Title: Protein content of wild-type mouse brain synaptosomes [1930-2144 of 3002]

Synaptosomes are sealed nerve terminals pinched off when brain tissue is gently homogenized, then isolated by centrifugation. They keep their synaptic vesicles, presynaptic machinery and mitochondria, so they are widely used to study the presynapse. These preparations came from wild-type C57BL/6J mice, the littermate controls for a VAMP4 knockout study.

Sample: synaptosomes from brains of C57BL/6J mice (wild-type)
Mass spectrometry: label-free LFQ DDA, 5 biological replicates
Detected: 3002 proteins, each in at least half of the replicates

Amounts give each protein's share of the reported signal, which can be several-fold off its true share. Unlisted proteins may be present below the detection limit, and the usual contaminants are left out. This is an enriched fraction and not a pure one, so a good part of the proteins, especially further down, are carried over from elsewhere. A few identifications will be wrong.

Gene,Protein name,Abundance (ppm),Seen in,Usual location
Arl3,ADP-ribosylation factor-like protein 3,20,5/5,Golgi and cytoplasm
Ndufaf3,NADH dehydrogenase [ubiquinone] 1 alpha subcomplex assembly factor 3,20,5/5,nucleus and mitochondrion
Rpl28,Large ribosomal subunit protein eL28,20,5/5,cytoplasm
Hars1,"Histidine--tRNA ligase, cytoplasmic",20,5/5,cytoplasm
Plcd1,"1-phosphatidylinositol 4,5-bisphosphate phosphodiesterase delta-1",20,4/5,
Tars1,"Threonine--tRNA ligase 1, cytoplasmic",20,5/5,cytoplasm
Slc20a2,Sodium-dependent phosphate transporter 2,20,5/5,cell membrane and apical cell membrane
Exoc2,Exocyst complex component 2,20,5/5,midbody and midbody ring
Pdcd5,Programmed cell death protein 5,20,5/5,
Sv2c,Synaptic vesicle glycoprotein 2C,20,5/5,cytoplasmic vesicle and secretory vesicle
Shroom2,Protein Shroom2,20,5/5,apical cell membrane and cell junction
Hnrnph1,Heterogeneous nuclear ribonucleoprotein H,20,5/5,nucleus and nucleoplasm
Tex2,Testis-expressed protein 2,20,5/5,endoplasmic reticulum and nucleus
Gprc5b,G-protein coupled receptor family C group 5 member B,20,5/5,cell membrane and cytoplasmic vesicle membrane
Sgsm1,Small G protein signaling modulator 1,20,5/5,Golgi and cytoplasm
Mrps23,Small ribosomal subunit protein mS23,20,5/5,mitochondrion
Rps13,Small ribosomal subunit protein uS15,20,5/5,cytoplasm and nucleus
Vps28,Vacuolar protein sorting-associated protein 28 homolog,20,5/5,cell membrane and late endosome membrane
Prmt1,Protein arginine N-methyltransferase 1,20,5/5,nucleus and nucleoplasm
Rgs7bp,Regulator of G-protein signaling 7-binding protein,20,5/5,nucleus and cytoplasm
Dnajb2,DnaJ homolog subfamily B member 2,20,5/5,cytoplasm and nucleus
Syt17,Synaptotagmin-17,20,5/5,membrane
Spryd4,SPRY domain-containing protein 4,20,5/5,
Gnpda1,Glucosamine-6-phosphate deaminase 1,20,5/5,cytoplasm
Carhsp1,Calcium-regulated heat stable protein 1,20,5/5,cytoplasm and p-body
Luzp1,Leucine zipper protein 1,20,4/5,cytoplasm and cytoskeleton
Tsr2,Pre-rRNA-processing protein TSR2 homolog,20,5/5,
Stub1,E3 ubiquitin-protein ligase CHIP,20,5/5,cytoplasm and nucleus
mt-Nd2,NADH-ubiquinone oxidoreductase chain 2,20,5/5,mitochondrion
Iba57,"Iron-sulfur cluster assembly factor IBA57, mitochondrial",20,5/5,mitochondrion
Romo1,Reactive oxygen species modulator 1,20,4/5,mitochondrion
Kcnip4,Kv channel-interacting protein 4,20,5/5,cell membrane and cytoplasm
Mlec,Malectin,20,5/5,endoplasmic reticulum
Mark3,MAP/microtubule affinity-regulating kinase 3,20,5/5,cell membrane and cell projection
Ralb,Ras-related protein Ral-B,19,5/5,cell membrane and midbody
Scarb2,Lysosome membrane protein 2,19,5/5,lysosome
Oxsm,"3-oxoacyl-[acyl-carrier-protein] synthase, mitochondrial",19,5/5,mitochondrion
Lypla1,Acyl-protein thioesterase 1,19,5/5,cytoplasm and cell membrane
Echdc1,Ethylmalonyl-CoA decarboxylase,19,5/5,cytoplasm and cytosol
Ephb2,Ephrin type-B receptor 2,19,5/5,cell membrane and cell projection
Gde1,Glycerophosphodiester phosphodiesterase 1,19,5/5,cell membrane and cytoplasmic vesicle membrane
Hebp1,Heme-binding protein 1,19,5/5,cytoplasm
Sar1a,Small COPII coat GTPase SAR1A,19,4/5,endoplasmic reticulum and Golgi
Gyg1,Glycogenin-1,19,4/5,cytoplasm and nucleus
Ufc1,Ubiquitin-fold modifier-conjugating enzyme 1,19,5/5,
Rps17,Small ribosomal subunit protein eS17,19,5/5,cytoplasm and nucleus
Fam210a,Protein FAM210A,19,4/5,membrane and mitochondrion
Pgls,6-phosphogluconolactonase,19,5/5,cytoplasm
Oga,Protein O-GlcNAcase,19,5/5,cytoplasm and nucleus
Shisa4,Protein shisa-4,19,4/5,membrane
Ap1s1,AP-1 complex subunit sigma-1A,19,5/5,Golgi and cytoplasmic vesicle membrane
Pde4a,"3',5'-cyclic-AMP phosphodiesterase 4A",19,5/5,cytoplasm and cytosol
Cd34,Hematopoietic progenitor cell antigen CD34,19,5/5,membrane
Rab24,Ras-related protein Rab-24,19,5/5,cytoplasm and cytosol
Psmd8,26S proteasome non-ATPase regulatory subunit 8,19,5/5,
Mlf2,Myeloid leukemia factor 2,19,5/5,cytoplasm and nucleus
Tmem33,Transmembrane protein 33,19,5/5,endoplasmic reticulum and melanosome
Pvalb,Parvalbumin alpha,19,5/5,
Mrps5,Small ribosomal subunit protein uS5m,19,5/5,mitochondrion
Trappc10,Trafficking protein particle complex subunit 10,19,5/5,Golgi
Ppp1r1a,Protein phosphatase 1 regulatory subunit 1A,19,5/5,
Coq7,"NADPH-dependent 3-demethoxyubiquinone 3-hydroxylase, mitochondrial",19,5/5,mitochondrion
Cul1,Cullin-1,19,5/5,
Necab2,N-terminal EF-hand calcium-binding protein 2,19,5/5,cytoplasm and cell projection
Taok1,Serine/threonine-protein kinase TAO1,19,5/5,cytoplasm
Thsd7a,Thrombospondin type-1 domain-containing protein 7A,19,4/5,cell membrane and cell projection
Gipc1,PDZ domain-containing protein GIPC1,19,5/5,cytoplasm and membrane
Rgs17,Regulator of G-protein signaling 17,19,4/5,membrane and synapse
Dhrs4,Dehydrogenase/reductase SDR family member 4,19,5/5,peroxisome
Rpl22,Large ribosomal subunit protein eL22,19,5/5,cytoplasm
Txndc17,Thioredoxin domain-containing protein 17,18,4/5,cytoplasm
Itm2c,Integral membrane protein 2C,18,5/5,lysosome and cell membrane
Oscp1,Protein OSCP1,18,5/5,basal cell membrane
Prrt1,Proline-rich transmembrane protein 1,18,5/5,cell membrane and synapse
Arhgap26,Rho GTPase-activating protein 26,18,5/5,cell junction and focal adhesion
Rps7,Small ribosomal subunit protein eS7,18,5/5,cytoplasm and cytoskeleton
Fam177a1,Protein FAM177A1,18,5/5,
Ndufaf4,NADH dehydrogenase [ubiquinone] 1 alpha subcomplex assembly factor 4,18,5/5,mitochondrion and membrane
Mical3,[F-actin]-monooxygenase MICAL3,18,5/5,cytoplasm and cell cortex
Pmm1,Phosphomannomutase 1,18,5/5,cytoplasm
Ppp2r2d,Serine/threonine-protein phosphatase 2A 55 kDa regulatory subunit B delta isoform,18,5/5,cytoplasm
Clpb,Mitochondrial disaggregase,18,5/5,mitochondrion
Rps27,Small ribosomal subunit protein eS27,18,5/5,cytoplasm and nucleus
Supv3l1,"ATP-dependent RNA helicase SUPV3L1, mitochondrial",18,5/5,nucleus and mitochondrion
Prex1,"Phosphatidylinositol 3,4,5-trisphosphate-dependent Rac exchanger 1 protein",18,5/5,cytoplasm and cytosol
Uso1,General vesicular transport factor p115,18,5/5,cytoplasm and cytosol
Cox7a2l,"Cytochrome c oxidase subunit 7A2-like, mitochondrial",18,5/5,mitochondrion
Ocrl,Inositol polyphosphate 5-phosphatase OCRL,18,5/5,cytoplasmic vesicle and phagosome membrane
Adam10,Disintegrin and metalloproteinase domain-containing protein 10,18,5/5,cell membrane and Golgi
Tmed2,Transmembrane emp24 domain-containing protein 2,18,5/5,cytoplasmic vesicle membrane and cytoplasmic vesicle
Camk1,Calcium/calmodulin-dependent protein kinase type 1,18,5/5,cytoplasm and nucleus
Emd,Emerin,18,5/5,nucleus
Tm9sf3,Transmembrane 9 superfamily member 3,18,5/5,membrane
Arhgap35,Rho GTPase-activating protein 35,18,5/5,cytoplasm and cytoskeleton
Tbrg4,FAST kinase domain-containing protein 4,18,5/5,mitochondrion
Ppp1r12a,Protein phosphatase 1 regulatory subunit 12A,18,5/5,cytoplasm and cytoskeleton
Adcyap1r1,Pituitary adenylate cyclase-activating polypeptide type I receptor,18,4/5,cell membrane
Sh3bgrl,Adapter Sh3bgrl,18,5/5,cytoplasm and cytosol
Eif5,Eukaryotic translation initiation factor 5,18,5/5,cytoplasm
Fam171b,Protein FAM171B,17,5/5,cytoplasmic granule and membrane
Prkcd,Protein kinase C delta type,17,5/5,cytoplasm and perinuclear region
Ncln,BOS complex subunit NCLN,17,5/5,endoplasmic reticulum
Sgtb,Small glutamine-rich tetratricopeptide repeat-containing protein beta,17,5/5,
Rps15a,Small ribosomal subunit protein uS8,17,5/5,cytoplasm and nucleus
Ca14,Carbonic anhydrase 14,17,5/5,membrane
Nos1,Nitric oxide synthase 1,17,5/5,cell membrane and sarcolemma
Apbb1,Amyloid beta precursor protein binding family B member 1,17,5/5,cell membrane and cytoplasm
Acyp2,Acylphosphatase-2,17,5/5,
Cplx3,Complexin-3,17,5/5,synapse and cell membrane
Rtcb,RNA-splicing ligase RtcB homolog,17,5/5,nucleus and cytoplasm
Rpl13a,Large ribosomal subunit protein uL13,17,5/5,cytoplasm
Vamp3,Vesicle-associated membrane protein 3,17,4/5,early endosome membrane and recycling endosome membrane
Robo2,Roundabout homolog 2,17,5/5,membrane
Ppp1r11,E3 ubiquitin-protein ligase PPP1R11,17,5/5,
H1-0,Histone H1.0,17,5/5,nucleus and chromosome
Iglon5,IgLON family member 5,17,4/5,secreted
Rab4a,Ras-related protein Rab-4A,17,5/5,membrane and cytoplasm
Uba3,NEDD8-activating enzyme E1 catalytic subunit,17,5/5,
Tmem121b,Transmembrane protein 121B,17,5/5,
Arsb,Arylsulfatase B,17,5/5,lysosome and cell surface
Pfdn2,Prefoldin subunit 2,17,5/5,nucleus and cytoplasm
Elmo2,Engulfment and cell motility protein 2,17,5/5,cytoplasm and cytosol
Rpl32,Large ribosomal subunit protein eL32,17,4/5,cytoplasm
Timm8a1,Mitochondrial import inner membrane translocase subunit Tim8 A,17,5/5,mitochondrion
Comt,Catechol O-methyltransferase,17,5/5,cytoplasm and cell membrane
Prpsap1,Phosphoribosyl pyrophosphate synthase-associated protein 1,17,5/5,
Slmap,Sarcolemmal membrane-associated protein,17,5/5,cell membrane and sarcolemma
Ist1,IST1 homolog,17,5/5,cytoplasmic vesicle and cytoplasm
Nol3,Nucleolar protein 3,17,5/5,cytoplasm and mitochondrion
Megf10,Multiple epidermal growth factor-like domains protein 10,17,5/5,cell membrane and cell projection
Marchf5,E3 ubiquitin-protein ligase MARCHF5,17,5/5,mitochondrion and endoplasmic reticulum
Rgs20,Regulator of G-protein signaling 20,17,5/5,membrane and nucleus
Lrrc8a,Volume-regulated anion channel subunit LRRC8A,17,5/5,cell membrane and lysosome
Calcoco1,Calcium-binding and coiled-coil domain-containing protein 1,17,5/5,cytoplasm and nucleus
Gstm7/Gstm2,Glutathione S-transferase Mu 7,17,5/5,cytoplasm
Rpl27a,Large ribosomal subunit protein uL15,16,5/5,cytoplasm
Psmd9,26S proteasome non-ATPase regulatory subunit 9,16,5/5,
Ptp4a2,Protein tyrosine phosphatase type IVA 2,16,5/5,cell membrane and early endosome
Nampt,Nicotinamide phosphoribosyltransferase,16,5/5,nucleus and cytoplasm
Atxn10,Ataxin-10,16,5/5,cytoplasm and perinuclear region
Nt5c3a,Cytosolic 5'-nucleotidase 3A,16,5/5,cytoplasm
Asap2,"Arf-GAP with SH3 domain, ANK repeat and PH domain-containing protein 2",16,5/5,cytoplasm and Golgi
Dagla,Diacylglycerol lipase-alpha,16,5/5,cell membrane and cell projection
Slc4a8,Electroneutral sodium bicarbonate exchanger 1,16,5/5,cell membrane and apical cell membrane
Il1rapl1,Interleukin-1 receptor accessory protein-like 1,16,5/5,cell membrane and cytoplasm
Fmnl2,Formin-like protein 2,16,5/5,
Eif2s1,Eukaryotic translation initiation factor 2 subunit 1,16,5/5,cytoplasm and stress granule
Sdcbp,Syntenin-1,16,4/5,cell junction and focal adhesion
Daam2,Disheveled-associated activator of morphogenesis 2,16,5/5,
Rpl27,Large ribosomal subunit protein eL27,16,4/5,cytoplasm and cytosol
Trnt1,"CCA tRNA nucleotidyltransferase 1, mitochondrial",16,5/5,mitochondrion and cytoplasm
RO60,RNA-binding protein Ro60,16,5/5,cytoplasm
Evl,Ena/VASP-like protein,16,5/5,cytoplasm and cytoskeleton
Cpne1,Copine-1,16,5/5,nucleus and cytoplasm
Taco1,Translational activator of cytochrome c oxidase 1,16,5/5,mitochondrion
Lpgat1,Acyl-CoA:lysophosphatidylglycerol acyltransferase 1,16,5/5,endoplasmic reticulum
Sh3bgrl2,SH3 domain-binding glutamic acid-rich-like protein 2,16,5/5,nucleus
Mrps35,Small ribosomal subunit protein mS35,16,5/5,mitochondrion
Ttll12,Tubulin--tyrosine ligase-like protein 12,16,5/5,cytoplasm and midbody
Sypl1,Synaptophysin-like protein 1,16,5/5,cytoplasmic vesicle membrane and melanosome
Coa7,Cytochrome c oxidase assembly factor 7,16,5/5,mitochondrion
Pnpo,Pyridoxine-5'-phosphate oxidase,16,5/5,
Psd,PH and SEC7 domain-containing protein 1,16,5/5,cell membrane and cell projection
Kiaa1549,UPF0606 protein KIAA1549,16,5/5,membrane and cell projection
Pnpt1,"Polyribonucleotide nucleotidyltransferase 1, mitochondrial",16,5/5,cytoplasm and mitochondrion
Hnrnpa1,Heterogeneous nuclear ribonucleoprotein A1,16,5/5,nucleus and cytoplasm
Plbd2,Putative phospholipase B-like 2,16,4/5,lysosome
Stk24,Serine/threonine-protein kinase 24,16,5/5,cytoplasm and nucleus
Wasl,Actin nucleation-promoting factor WASL,16,5/5,cytoplasm and cytoskeleton
Ndufaf5,"Arginine-hydroxylase NDUFAF5, mitochondrial",16,5/5,mitochondrion
Scyl2,SCY1-like protein 2,16,5/5,cytoplasmic vesicle and clathrin-coated vesicle
Kyat3,Kynurenine--oxoglutarate transaminase 3,16,5/5,
Adissp,Adipose-secreted signaling protein,16,4/5,secreted
Rin1,Ras and Rab interactor 1,16,5/5,cytoplasm and membrane
Ache,Acetylcholinesterase,16,5/5,synapse and secreted
Cacng2,Voltage-dependent calcium channel gamma-2 subunit,16,5/5,membrane and synapse
Dhrs7b,Dehydrogenase/reductase SDR family member 7B,16,4/5,endoplasmic reticulum
Exoc5,Exocyst complex component 5,16,5/5,cytoplasm and midbody
Matr3,Matrin-3,16,5/5,nucleus
Ptn,Pleiotrophin,16,4/5,secreted
Eea1,Early endosome antigen 1,16,5/5,cytoplasm and early endosome membrane
Dgke,Diacylglycerol kinase epsilon,16,5/5,membrane and cytoplasm
Ptpn5,Tyrosine-protein phosphatase non-receptor type 5,16,5/5,endoplasmic reticulum and cytoplasm
Vcam1,Vascular cell adhesion protein 1,16,5/5,cell membrane and secreted
Coq6,"Ubiquinone biosynthesis monooxygenase COQ6, mitochondrial",16,5/5,mitochondrion and Golgi
Cacnb3,Voltage-dependent L-type calcium channel subunit beta-3,15,5/5,cytoplasm
Ciapin1,Anamorsin,15,5/5,cytoplasm and nucleus
Gpsm1,G-protein-signaling modulator 1,15,5/5,cytoplasm and cytosol
Cbr4,3-oxoacyl-[acyl-carrier-protein] reductase,15,5/5,mitochondrion
Tars2,"Threonine--tRNA ligase, mitochondrial",15,5/5,mitochondrion
Tm9sf2,Transmembrane 9 superfamily member 2,15,5/5,endosome membrane and Golgi
Fmn2,Formin-2,15,5/5,cytoplasm and cytoskeleton
Srgap2,SLIT-ROBO Rho GTPase-activating protein 2,15,5/5,cell membrane and cell projection
Huwe1,E3 ubiquitin-protein ligase HUWE1,15,5/5,cytoplasm and nucleus
Rasgrf1,Ras-specific guanine nucleotide-releasing factor 1,15,5/5,
Pgbd5,PiggyBac transposable element-derived protein 5,15,5/5,nucleus
Ssr4,Translocon-associated protein subunit delta,15,4/5,endoplasmic reticulum
Nlrx1,NLR family member X1,15,5/5,mitochondrion
Dnaja4,DnaJ homolog subfamily A member 4,15,5/5,membrane
Itgb1,Integrin beta-1,15,4/5,cell membrane and cell projection
Adcy2,Adenylate cyclase type 2,15,5/5,membrane and cell membrane
Mcat,"Malonyl-CoA-acyl carrier protein transacylase, mitochondrial",15,5/5,mitochondrion
Ccdc51,Mitochondrial potassium channel,15,5/5,mitochondrion
Gamt,Guanidinoacetate N-methyltransferase,15,5/5,cell projection and microvillus
Araf,Serine/threonine-protein kinase A-Raf,15,5/5,
Mrs2,"Magnesium transporter MRS2 homolog, mitochondrial",15,5/5,mitochondrion
Tbc1d17,TBC1 domain family member 17,15,5/5,cytoplasmic vesicle and autophagosome
Stim1,Stromal interaction molecule 1,15,5/5,cell membrane and endoplasmic reticulum
Coq5,"2-methoxy-6-polyprenyl-1,4-benzoquinol methylase, mitochondrial",15,5/5,mitochondrion
Rpl14,Large ribosomal subunit protein eL14,15,4/5,cytoplasm
Phaf1,Phagosome assembly factor 1,15,5/5,cytoplasm and preautophagosomal structure
Rps23,Small ribosomal subunit protein uS12,15,4/5,cytoplasm and cytosol
Fibp,Acidic fibroblast growth factor intracellular-binding protein,15,5/5,nucleus and endomembrane system
Uqcc1,Ubiquinol-cytochrome c reductase complex assembly factor 1,15,5/5,mitochondrion and cytoplasmic vesicle
Mrpl4,Large ribosomal subunit protein uL4m,15,5/5,mitochondrion